**bifA cyclic-guanylate-specific phosphodiesterase, Pseudomonas aeruginosa [Q9HW35]**

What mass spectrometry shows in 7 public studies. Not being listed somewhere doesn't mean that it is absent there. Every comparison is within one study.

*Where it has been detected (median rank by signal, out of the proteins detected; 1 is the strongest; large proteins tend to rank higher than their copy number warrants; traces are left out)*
* cultured cells — rank 2000 of 3800 (5 studies, 1200 to 2400)
* cultured cells (Pseudomonas aeruginosa with Pseudomonas phage WCHPA-P1) — rank 2000 of 3400 (1 study)
* cultured cells (Pseudomonas aeruginosa with Pseudomonas phage phiKZ) — rank 2300 of 3300 (1 study)

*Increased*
* oxaborole-resistant mutant 5 vs wild type — Pseudomonas aeruginosa cultured in LB medium to early stationary phase — 1.6× (n=4)
* oxaborole-resistant mutant 7 vs wild type — Pseudomonas aeruginosa cultured in LB medium to early stationary phase — 1.6× (n=4)